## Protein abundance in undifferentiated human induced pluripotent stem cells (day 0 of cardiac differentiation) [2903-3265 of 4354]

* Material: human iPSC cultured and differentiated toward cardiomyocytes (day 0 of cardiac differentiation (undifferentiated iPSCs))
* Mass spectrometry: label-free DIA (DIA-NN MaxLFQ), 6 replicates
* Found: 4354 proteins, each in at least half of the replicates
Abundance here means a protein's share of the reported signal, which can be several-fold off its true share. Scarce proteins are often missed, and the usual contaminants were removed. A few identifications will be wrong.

* Vacuolar protein sorting-associated protein 18 homolog (VPS18); 25 ppm
* ER membrane protein complex subunit 3 (EMC3); 25 ppm
* Geminin (GMNN); 25 ppm
* Rab11 family-interacting protein 1 (RAB11FIP1); 25 ppm
* Signal transducer and activator of transcription 5B (STAT5B); 25 ppm
* m7GpppX diphosphatase (DCPS); 25 ppm
* F-box only protein 22 (FBXO22); 25 ppm
* Glycogen phosphorylase, liver form (PYGL); 25 ppm
* Tetratricopeptide repeat protein 39C (TTC39C); 25 ppm
* Coronin-2A (CORO2A); 25 ppm
* Regulation of nuclear pre-mRNA domain-containing protein 2 (RPRD2); 25 ppm
* Golgi pH regulator A (GPR89A/GPR89B); 25 ppm
* DNA mismatch repair protein Msh3 (MSH3); 25 ppm
* Ragulator complex protein LAMTOR2 (LAMTOR2); 25 ppm, detected in 5 of 6
* Rac GTPase-activating protein 1 (RACGAP1); 25 ppm
* Serine/threonine-protein phosphatase 2A 56 kDa regulatory subunit gamma isoform (PPP2R5C); 25 ppm
* Pre-mRNA-splicing factor SYF1 (XAB2); 25 ppm
* Sortilin-related receptor (SORL1); 25 ppm
* Probable U3 small nucleolar RNA-associated protein 11 (UTP11); 25 ppm
* Transcriptional regulator ATRX (ATRX); 25 ppm
* Inactive tyrosine-protein kinase transmembrane receptor ROR1 (ROR1); 25 ppm
* Mortality factor 4-like protein 2 (MORF4L2); 24 ppm, detected in 5 of 6
* GTPase Era, mitochondrial (ERAL1); 24 ppm
* Sequestosome-1 (SQSTM1); 24 ppm
* Kinetochore protein NDC80 homolog (NDC80); 24 ppm
* Proteasome maturation protein (POMP); 24 ppm
* Mediator of RNA polymerase II transcription subunit 24 (MED24); 24 ppm
* Thioredoxin reductase-like selenoprotein T (SELENOT); 24 ppm, detected in 5 of 6
* FAST kinase domain-containing protein 2, mitochondrial (FASTKD2); 24 ppm
* Pre-mRNA-processing factor 39 (PRPF39); 24 ppm
* 18S rRNA (guanine-N(7))-methyltransferase (BUD23); 24 ppm
* DNA-directed RNA polymerase III subunit RPC7 (POLR3G); 24 ppm
* Large ribosomal subunit protein bL17m (MRPL17); 24 ppm
* Golgi membrane protein 1 (GOLM1); 24 ppm
* DNA dC->dU-editing enzyme APOBEC-3B (APOBEC3B); 24 ppm
* Cytoskeleton-associated protein 2 (CKAP2); 24 ppm
* Centrosomal protein of 170 kDa (CEP170); 24 ppm
* Protein transport protein Sec24B (SEC24B); 24 ppm, detected in 5 of 6
* Histone chaperone ASF1A (ASF1A); 24 ppm, detected in 5 of 6
* Selenocysteine lyase (SCLY); 24 ppm
* Formin-binding protein 4 (FNBP4); 24 ppm, detected in 5 of 6
* Zinc finger protein 462 (ZNF462); 24 ppm
* von Willebrand factor A domain-containing protein 5A (VWA5A); 24 ppm
* Lariat debranching enzyme (DBR1); 24 ppm
* Toll-interacting protein (TOLLIP); 24 ppm
* Huntingtin (HTT); 24 ppm
* ADP-ribosylation factor-binding protein GGA2 (GGA2); 24 ppm
* Lysophosphatidylserine lipase ABHD12 (ABHD12); 24 ppm
* Cyclin-G-associated kinase (GAK); 24 ppm
* Ras-related protein Rab-17 (RAB17); 24 ppm
* Leucine-rich repeat and WD repeat-containing protein 1 (LRWD1); 24 ppm
* Rab3 GTPase-activating protein catalytic subunit (RAB3GAP1); 24 ppm
* Syntaxin-8 (STX8); 24 ppm
* Prenylcysteine oxidase 1-like (PCYOX1L); 24 ppm
* B-cell CLL/lymphoma 7 protein family member C (BCL7C); 24 ppm
* Histone H1.1 (H1-1); 24 ppm, detected in 5 of 6
* Semaphorin-4B (SEMA4B); 24 ppm
* Beta-catenin-interacting protein 1 (CTNNBIP1); 24 ppm
* Mitogen-activated protein kinase 6 (MAPK6); 24 ppm
* Coronin-7 (CORO7); 24 ppm
* Disks large-associated protein 4 (DLGAP4); 24 ppm
* Hepatoma-derived growth factor-related protein 3 (HDGFL3); 24 ppm, detected in 4 of 6
* Pantothenate kinase 1 (PANK1); 24 ppm
* GTP-binding protein 10 (GTPBP10); 23 ppm
* Drebrin-like protein (DBNL); 23 ppm
* 5-formyltetrahydrofolate cyclo-ligase (MTHFS); 23 ppm, detected in 4 of 6
* Nuclear valosin-containing protein-like (NVL); 23 ppm
* Trafficking protein particle complex subunit 2-like protein (TRAPPC2L); 23 ppm
* Copper homeostasis protein cutC homolog (CUTC); 23 ppm
* CDKN2A-interacting protein (CDKN2AIP); 23 ppm, detected in 5 of 6
* Indoleamine 2,3-dioxygenase 1 (IDO1); 23 ppm
* Integrin alpha-V (ITGAV); 23 ppm
* Casein kinase I isoform epsilon (CSNK1E); 23 ppm, detected in 4 of 6
* Wolframin (WFS1); 23 ppm, detected in 5 of 6
* Guanine nucleotide-exchange factor SEC12 (PREB); 23 ppm
* Melanoma-associated antigen D1 (MAGED1); 23 ppm, detected in 5 of 6
* Kinesin-like protein KIF23 (KIF23); 23 ppm
* Early endosome antigen 1 (EEA1); 23 ppm
* tRNA (guanine(27)-N(2))-dimethyltransferase (TRMT1L); 23 ppm
* Acyl-CoA synthetase short-chain family member 3, mitochondrial (ACSS3); 23 ppm
* Endophilin-B1 (SH3GLB1); 23 ppm
* Thiol S-methyltransferase TMT1A (TMT1A); 23 ppm
* Growth factor receptor-bound protein 7 (GRB7); 23 ppm
* Methylglutaconyl-CoA hydratase, mitochondrial (AUH); 23 ppm, detected in 5 of 6
* Glucose-induced degradation protein 8 homolog (GID8); 23 ppm
* NCK-interacting protein with SH3 domain (NCKIPSD); 23 ppm
* DNA-directed RNA polymerase I subunit RPA2 (POLR1B); 23 ppm
* LIM and cysteine-rich domains protein 1 (LMCD1); 23 ppm, detected in 5 of 6
* E3 ubiquitin-protein ligase ZNF598 (ZNF598); 23 ppm
* Integrator complex subunit 11 (INTS11); 23 ppm
* Deoxyribose-phosphate aldolase (DERA); 23 ppm
* Nipped-B-like protein (NIPBL); 23 ppm
* Ceroid-lipofuscinosis neuronal protein 6 (CLN6); 23 ppm, detected in 5 of 6
* Mitofusin-2 (MFN2); 23 ppm
* DnaJ homolog subfamily C member 13 (DNAJC13); 23 ppm
* cAMP-dependent protein kinase type I-alpha regulatory subunit (PRKAR1A); 22 ppm
* Histone-lysine N-methyltransferase EHMT2 (EHMT2); 22 ppm
* Centromere protein H (CENPH); 22 ppm
* Elongin-A (ELOA); 22 ppm
* Adenosine 5'-monophosphoramidase HINT2 (HINT2); 22 ppm
* Protein SCAF11 (SCAF11); 22 ppm
* Integrator complex assembly factor BRAT1 (BRAT1); 22 ppm
* UDP-glucose 4-epimerase (GALE); 22 ppm
* L-xylulose reductase (DCXR); 22 ppm
* PSME3-interacting protein (PSME3IP1); 22 ppm
* tRNA pseudouridine(38/39) synthase (PUS3); 22 ppm
* Armadillo repeat-containing X-linked protein 1 (ARMCX1); 22 ppm
* Protein Smaug homolog 2 (SAMD4B); 22 ppm
* Pyruvate dehydrogenase protein X component, mitochondrial (PDHX); 22 ppm
* TBC1 domain family member 13 (TBC1D13); 22 ppm
* Patatin-like phospholipase domain-containing protein 6 (PNPLA6); 22 ppm
* Ubiquitin conjugation factor E4 B (UBE4B); 22 ppm
* Proline-rich protein 36 (PRR36); 22 ppm, detected in 5 of 6
* Striatin-interacting protein 1 (STRIP1); 22 ppm
* DNA repair protein complementing XP-C cells (XPC); 22 ppm
* Semaphorin-4C (SEMA4C); 22 ppm
* Chromatin assembly factor 1 subunit A (CHAF1A); 22 ppm
* Ankyrin repeat and KH domain-containing protein 1 (ANKHD1); 22 ppm
* Spindlin-1 (SPIN1); 22 ppm
* Nectin-1 (NECTIN1); 22 ppm, detected in 5 of 6
* Protein IMPACT (IMPACT); 22 ppm, detected in 5 of 6
* Golgi-specific brefeldin A-resistance guanine nucleotide exchange factor 1 (GBF1); 22 ppm
* Scavenger receptor class B member 1 (SCARB1); 22 ppm, detected in 5 of 6
* Anaphase-promoting complex subunit 4 (ANAPC4); 22 ppm
* Sister chromatid cohesion protein DCC1 (DSCC1); 22 ppm
* Microtubule-associated protein RP/EB family member 2 (MAPRE2); 22 ppm, detected in 5 of 6
* Regulator of nonsense transcripts 2 (UPF2); 22 ppm
* DIS3-like exonuclease 2 (DIS3L2); 22 ppm
* Glycogen phosphorylase, muscle form (PYGM); 22 ppm, detected in 5 of 6
* cAMP-dependent protein kinase catalytic subunit alpha (PRKACA); 22 ppm
* Nurim (NRM); 22 ppm
* BRO1 domain-containing protein BROX (BROX); 22 ppm, detected in 5 of 6
* Cullin-5 (CUL5); 22 ppm
* RalA-binding protein 1 (RALBP1); 22 ppm
* Dolichyl-phosphate beta-glucosyltransferase (ALG5); 22 ppm
* ADP-ribose pyrophosphatase, mitochondrial (NUDT9); 22 ppm
* Vacuolar protein sorting-associated protein 37C (VPS37C); 22 ppm, detected in 5 of 6
* Glycogen synthase kinase-3 beta (GSK3B); 22 ppm
* Decreased expression in renal and prostate cancer protein (DERPC); 22 ppm, detected in 4 of 6
* Charged multivesicular body protein 4a (CHMP4A); 22 ppm, detected in 5 of 6
* PHD finger protein 23 (PHF23); 22 ppm
* Phosphoinositide 3-kinase regulatory subunit 4 (PIK3R4); 22 ppm
* Ubiquinol-cytochrome c reductase complex assembly factor 1 (UQCC1); 22 ppm
* Spastin (SPAST); 22 ppm
* Protein phosphatase inhibitor 2 (PPP1R2); 22 ppm, detected in 4 of 6
* E3 ubiquitin-protein ligase BRE1B (RNF40); 22 ppm
* Serine/threonine-protein phosphatase 6 regulatory subunit 1 (PPP6R1); 22 ppm, detected in 5 of 6
* 6-phosphofructo-2-kinase/fructose-2,6-bisphosphatase 2 (PFKFB2); 22 ppm
* Ubiquitin-conjugating enzyme E2 G1 (UBE2G1); 22 ppm, detected in 5 of 6
* RNA-binding protein 15 (RBM15); 22 ppm
* Endoplasmic reticulum aminopeptidase 1 (ERAP1); 22 ppm
* BAG family molecular chaperone regulator 3 (BAG3); 22 ppm
* Paladin (PALD1); 21 ppm
* V-type proton ATPase 116 kDa subunit a 2 (ATP6V0A2); 21 ppm
* RWD domain-containing protein 4 (RWDD4); 21 ppm
* A-kinase anchor protein 1, mitochondrial (AKAP1); 21 ppm, detected in 5 of 6
* Sodium-dependent multivitamin transporter (SLC5A6); 21 ppm
* TSC22 domain family protein 1 (TSC22D1); 21 ppm
* Mannose-6-phosphate isomerase (MPI); 21 ppm
* Carnitine O-palmitoyltransferase 2, mitochondrial (CPT2); 21 ppm
* LEM domain-containing protein 2 (LEMD2); 21 ppm
* Cell division cycle protein 16 homolog (CDC16); 21 ppm
* RWD domain-containing protein 1 (RWDD1); 21 ppm, detected in 5 of 6
* Male-enhanced antigen 1 (MEA1); 21 ppm, detected in 5 of 6
* Synaptojanin-2-binding protein (SYNJ2BP); 21 ppm
* NADH dehydrogenase [ubiquinone] 1 alpha subcomplex assembly factor 4 (NDUFAF4); 21 ppm, detected in 5 of 6
* TELO2-interacting protein 1 homolog (TTI1); 21 ppm
* Protein VAC14 homolog (VAC14); 21 ppm
* Nucleolar MIF4G domain-containing protein 1 (NOM1); 21 ppm
* Opioid growth factor receptor (OGFR); 21 ppm, detected in 5 of 6
* Syntaxin-5 (STX5); 21 ppm
* Chromodomain-helicase-DNA-binding protein 8 (CHD8); 21 ppm, detected in 5 of 6
* Semaphorin-6A (SEMA6A); 21 ppm
* Integrator complex subunit 3 (INTS3); 21 ppm
* Protein Hook homolog 1 (HOOK1); 21 ppm
* Probable ATP-dependent RNA helicase DDX49 (DDX49); 21 ppm
* Ubiquitin-like modifier-activating enzyme ATG7 (ATG7); 21 ppm
* Transcription initiation factor IIB (GTF2B); 21 ppm
* Serine/threonine-protein phosphatase 6 regulatory ankyrin repeat subunit A (ANKRD28); 21 ppm
* LLGL scribble cell polarity complex component 2 (LLGL2); 21 ppm
* HEAT repeat-containing protein 3 (HEATR3); 21 ppm
* Guanidinoacetate N-methyltransferase (GAMT); 21 ppm
* E3 ubiquitin/ISG15 ligase TRIM25 (TRIM25); 21 ppm
* Kinesin-like protein KIF20A (KIF20A); 21 ppm
* Serine/threonine-protein kinase WNK1 (WNK1); 21 ppm
* Kanadaptin (SLC4A1AP); 21 ppm
* Selenoprotein N (SELENON); 21 ppm
* Ribosomal RNA-processing protein 7 homolog A (RRP7A); 21 ppm
* Vacuolar protein sorting-associated protein 45 (VPS45); 21 ppm
* CWF19-like protein 1 (CWF19L1); 21 ppm
* Polypeptide N-acetylgalactosaminyltransferase 1 (GALNT1); 21 ppm
* Proteasomal ATPase-associated factor 1 (PAAF1); 21 ppm
* Serine/threonine-protein kinase 24 (STK24); 21 ppm, detected in 4 of 6
* Ran-binding protein 9 (RANBP9); 21 ppm
* Set1/Ash2 histone methyltransferase complex subunit ASH2 (ASH2L); 21 ppm
* Dual specificity protein phosphatase 3 (DUSP3); 21 ppm
* Collagen alpha-1(XXVI) chain (COL26A1); 21 ppm, detected in 4 of 6
* Twinfilin-1 (TWF1); 21 ppm
* Syntaxin-binding protein 2 (STXBP2); 21 ppm
* Rap1 GTPase-GDP dissociation stimulator 1 (RAP1GDS1); 21 ppm
* Beta-adrenergic receptor kinase 1 (GRK2); 21 ppm
* Ribosome quality control complex subunit NEMF (NEMF); 21 ppm
* Protein argonaute-1 (AGO1); 21 ppm
* Transcription initiation factor IIE subunit beta (GTF2E2); 21 ppm
* Kinase D-interacting substrate of 220 kDa (KIDINS220); 21 ppm, detected in 5 of 6
* Zinc transporter ZIP1 (SLC39A1); 20 ppm, detected in 4 of 6
* Ubiquitin carboxyl-terminal hydrolase 47 (USP47); 20 ppm
* CCR4-NOT transcription complex subunit 11 (CNOT11); 20 ppm
* CUE domain-containing protein 2 (CUEDC2); 20 ppm, detected in 5 of 6
* Transmembrane protein 126A (TMEM126A); 20 ppm
* Ufm1-specific protease 2 (UFSP2); 20 ppm
* Melanoma inhibitory activity protein 2 (MIA2); 20 ppm
* Liprin-alpha-1 (PPFIA1); 20 ppm
* Unhealthy ribosome biogenesis protein 2 homolog (URB2); 20 ppm
* Zinc finger CCCH domain-containing protein 7B (ZC3H7B); 20 ppm
* Neuromodulin (GAP43); 20 ppm, detected in 4 of 6
* PMS1 protein homolog 1 (PMS1); 20 ppm
* Tyrosine-protein phosphatase non-receptor type 13 (PTPN13); 20 ppm
* Serine/threonine-protein kinase N1 (PKN1); 20 ppm
* Exosome complex component CSL4 (EXOSC1); 20 ppm, detected in 5 of 6
* Mitofusin-1 (MFN1); 20 ppm
* Mitogen-activated protein kinase 8 (MAPK8); 20 ppm
* Centrosomal protein 43 (CEP43); 20 ppm
* Patatin-like phospholipase domain-containing protein 4 (PNPLA4); 20 ppm
* Oxysterol-binding protein-related protein 11 (OSBPL11); 20 ppm, detected in 5 of 6
* Cyclin-A2 (CCNA2); 20 ppm
* Zinc finger CCCH domain-containing protein 18 (ZC3H18); 20 ppm, detected in 5 of 6
* BRISC and BRCA1-A complex member 2 (BABAM2); 20 ppm
* Ankyrin repeat and SAM domain-containing protein 1A (ANKS1A); 20 ppm
* UDP-GlcNAc:betaGal beta-1,3-N-acetylglucosaminyltransferase 7 (B3GNT7); 20 ppm
* Iron-sulfur cluster assembly 2 homolog, mitochondrial (ISCA2); 20 ppm
* Tubulin-specific chaperone C (TBCC); 20 ppm
* Lysophospholipase-like protein 1 (LYPLAL1); 20 ppm
* LanC-like protein 2 (LANCL2); 20 ppm
* Cyclic AMP-responsive element-binding protein 1 (CREB1); 20 ppm, detected in 4 of 6
* Ryanodine receptor 3 (RYR3); 20 ppm, detected in 4 of 6
* Zinc-regulated GTPase metalloprotein activator 1B (ZNG1B/ZNG1A); 20 ppm
* Kinesin heavy chain isoform 5C (KIF5C); 20 ppm
* Death domain-associated protein 6 (DAXX); 20 ppm
* Pre-mRNA-splicing factor ISY1 homolog (ISY1); 20 ppm
* Tyrosine-protein kinase Lck (LCK); 20 ppm
* Arf-GAP with Rho-GAP domain, ANK repeat and PH domain-containing protein 3 (ARAP3); 20 ppm
* BRCA1-associated protein (BRAP); 20 ppm
* Ferrochelatase, mitochondrial (FECH); 20 ppm
* Transmembrane protein 230 (TMEM230); 20 ppm, detected in 4 of 6
* DNA-directed RNA polymerase III subunit RPC1 (POLR3A); 20 ppm
* Mediator of RNA polymerase II transcription subunit 23 (MED23); 20 ppm
* Villin-1 (VIL1); 20 ppm
* Complex I assembly factor ACAD9, mitochondrial (ACAD9); 20 ppm
* Kunitz-type protease inhibitor 2 (SPINT2); 20 ppm, detected in 4 of 6
* Trans-Golgi network integral membrane protein 2 (TGOLN2); 20 ppm, detected in 4 of 6
* Gem-associated protein 6 (GEMIN6); 20 ppm
* Asparaginyl-tRNA synthetase (NARS2); 20 ppm, detected in 5 of 6
* Superkiller complex protein 2 (SKIC2); 20 ppm
* Dedicator of cytokinesis protein 7 (DOCK7); 20 ppm
* Beta-synuclein (SNCB); 20 ppm
* Protein SSXT (SS18); 20 ppm, detected in 4 of 6
* ASNSD1 upstream open reading frame protein (ASDURF); 19 ppm, detected in 4 of 6
* Phosphatidylinositol 5-phosphate 4-kinase type-2 alpha (PIP4K2A); 19 ppm, detected in 5 of 6
* Keratinocyte-associated transmembrane protein 2 (KCT2); 19 ppm, detected in 5 of 6
* Partitioning defective 6 homolog beta (PARD6B); 19 ppm, detected in 5 of 6
* mRNA export factor GLE1 (GLE1); 19 ppm
* Vacuolar protein sorting-associated protein 26B (VPS26B); 19 ppm
* Oxaloacetate tautomerase FAHD1, mitochondrial (FAHD1); 19 ppm
* Zinc finger protein 483 (ZNF483); 19 ppm, detected in 5 of 6
* Kynurenine--oxoglutarate transaminase 1 (KYAT1); 19 ppm
* Coiled-coil domain-containing protein 50 (CCDC50); 19 ppm
* Mediator of RNA polymerase II transcription subunit 16 (MED16); 19 ppm
* Synaptosomal-associated protein 29 (SNAP29); 19 ppm
* Presequence protease, mitochondrial (PITRM1); 19 ppm
* Glutathione S-transferase Mu 2 (GSTM2); 19 ppm
* Small ribosomal subunit protein uS10m (MRPS10); 19 ppm
* Tyrosine-protein kinase Yes (YES1); 19 ppm, detected in 5 of 6
* Extended synaptotagmin-2 (ESYT2); 19 ppm
* Target of EGR1 protein 1 (TOE1); 19 ppm
* CD99 antigen (CD99); 19 ppm, detected in 4 of 6
* Zinc finger protein 593 (ZNF593); 19 ppm
* Ubiquitin/ISG15-conjugating enzyme E2 L6 (UBE2L6); 19 ppm
* Cell division cycle-associated 7-like protein (CDCA7L); 19 ppm
* Protein disulfide-isomerase TMX3 (TMX3); 19 ppm
* Protein MEMO1 (MEMO1); 19 ppm
* Superkiller complex protein 3 (SKIC3); 19 ppm
* Conserved oligomeric Golgi complex subunit 6 (COG6); 19 ppm
* Ribonuclease H2 subunit C (RNASEH2C); 19 ppm, detected in 5 of 6
* Protein timeless homolog (TIMELESS); 19 ppm
* Protein Shroom2 (SHROOM2); 19 ppm
* Probable glutathione peroxidase 8 (GPX8); 19 ppm
* Proteasome assembly chaperone 4 (PSMG4); 19 ppm
* AP-3 complex subunit sigma-2 (AP3S2); 19 ppm, detected in 5 of 6
* Myosin-14 (MYH14); 19 ppm
* WASH complex subunit 4 (WASHC4); 19 ppm
* Origin recognition complex subunit 6 (ORC6); 19 ppm
* Ribonuclease P protein subunit p40 (RPP40); 19 ppm
* Serine/threonine-protein kinase DCLK1 (DCLK1); 19 ppm
* Trimethylguanosine synthase (TGS1); 19 ppm
* Lipid scramblase CLPTM1L (CLPTM1L); 19 ppm
* BTB/POZ domain-containing protein KCTD14 (KCTD14); 19 ppm
* Vacuolar-sorting protein SNF8 (SNF8); 19 ppm
* ER membrane protein complex subunit 5 (MMGT1); 19 ppm
* RalBP1-associated Eps domain-containing protein 1 (REPS1); 19 ppm
* Integrator complex subunit 1 (INTS1); 19 ppm
* Cytosolic iron-sulfur assembly component 2A (CIAO2A); 19 ppm, detected in 5 of 6
* RNA polymerase II subunit A C-terminal domain phosphatase (CTDP1); 19 ppm, detected in 5 of 6
* Collagen alpha-1(VI) chain (COL6A1); 18 ppm
* Importin subunit alpha-3 (KPNA4); 18 ppm, detected in 5 of 6
* Glutathione S-transferase kappa 1 (GSTK1); 18 ppm
* Queuine tRNA-ribosyltransferase accessory subunit 2 (QTRT2); 18 ppm
* Threonylcarbamoyl-AMP synthase (YRDC); 18 ppm
* Epidermal growth factor receptor substrate 15 (EPS15); 18 ppm
* Stromal cell-derived factor 2 (SDF2); 18 ppm
* Inactive C-alpha-formylglycine-generating enzyme 2 (SUMF2); 18 ppm
* Protein tyrosine phosphatase type IVA 2 (PTP4A2/PTP4A1); 18 ppm
* Syntaxin-3 (STX3); 18 ppm
* Mitotic spindle assembly checkpoint protein MAD1 (MAD1L1); 18 ppm
* Sphingosine-1-phosphate lyase 1 (SGPL1); 18 ppm
* Chromodomain-helicase-DNA-binding protein 7 (CHD7); 18 ppm
* Segment polarity protein dishevelled homolog DVL-2 (DVL2/DVL3); 18 ppm
* Intersectin-1 (ITSN1); 18 ppm
* Annexin A4 (ANXA4); 18 ppm
* Isobutyryl-CoA dehydrogenase, mitochondrial (ACAD8); 18 ppm, detected in 5 of 6
* Prostasin (PRSS8); 18 ppm
* Arfaptin-2 (ARFIP2); 18 ppm
* Clathrin light chain B (CLTB); 18 ppm
* Dolichyl pyrophosphate Glc1Man9GlcNAc2 alpha-1,3-glucosyltransferase (ALG8); 18 ppm
* cGMP-specific 3',5'-cyclic phosphodiesterase (PDE5A); 18 ppm
* ATP-dependent RNA helicase SUPV3L1, mitochondrial (SUPV3L1); 18 ppm
* Ubiquitin conjugation factor E4 A (UBE4A); 18 ppm
* 2-oxoadipate dehydrogenase complex component E1 (DHTKD1); 18 ppm
* BAG family molecular chaperone regulator 5 (BAG5); 18 ppm
* RNA-binding protein 6 (RBM6); 18 ppm, detected in 4 of 6
* E3 ubiquitin-protein ligase CBL-B (CBLB); 18 ppm, detected in 4 of 6
* DnaJ homolog subfamily C member 3 (DNAJC3); 18 ppm
* Pleiotropic regulator 1 (PLRG1); 18 ppm, detected in 5 of 6
* Syntaxin-18 (STX18); 18 ppm
* Triokinase/FMN cyclase (TKFC); 18 ppm
* Cytospin-A (SPECC1L); 18 ppm
* Endoribonuclease Dicer (DICER1); 18 ppm
* Sphingolipid delta(4)-desaturase DES1 (DEGS1); 18 ppm, detected in 5 of 6
* Ribosomal oxygenase 1 (RIOX1); 18 ppm
* Syntaxin-4 (STX4); 18 ppm
* Golgin subfamily B member 1 (GOLGB1); 18 ppm
* G2/mitotic-specific cyclin-B1 (CCNB1); 18 ppm, detected in 5 of 6
* Kelch-like ECH-associated protein 1 (KEAP1); 18 ppm
* Surfeit locus protein 6 (SURF6); 18 ppm, detected in 4 of 6
* Glutamyl-tRNA(Gln) amidotransferase subunit A, mitochondrial (QRSL1); 18 ppm
* Integrator complex subunit 13 (INTS13); 18 ppm
* COP9 signalosome complex subunit 7a (COPS7A); 18 ppm
* RNA-binding protein 33 (RBM33); 18 ppm, detected in 5 of 6
* Chronophin (PDXP); 18 ppm, detected in 4 of 6
* Homeobox protein TGIF1 (TGIF1/TGIF2); 18 ppm, detected in 4 of 6
* Torsin-1A-interacting protein 2 (TOR1AIP2); 18 ppm, detected in 5 of 6
* N(6)-adenosine-methyltransferase non-catalytic subunit METTL14 (METTL14); 18 ppm
* Chromodomain-helicase-DNA-binding protein 1 (CHD1); 18 ppm
* Chitobiosyldiphosphodolichol beta-mannosyltransferase (ALG1); 18 ppm
* Protoporphyrinogen oxidase (PPOX); 18 ppm
* DNA-directed RNA polymerase, mitochondrial (POLRMT); 18 ppm
* WD repeat-containing protein 26 (WDR26); 18 ppm
* Ras-related protein Rab-43 (RAB43); 18 ppm
* Guanine nucleotide-binding protein-like 3-like protein (GNL3L); 17 ppm, detected in 5 of 6
* Protein HTATIP2 (HTATIP2); 17 ppm, detected in 5 of 6
* sn-1-specific diacylglycerol lipase ABHD11 (ABHD11); 17 ppm
* CTTNBP2 N-terminal-like protein (CTTNBP2NL); 17 ppm, detected in 5 of 6
* Mitochondrial inner membrane m-AAA protease component paraplegin (SPG7); 17 ppm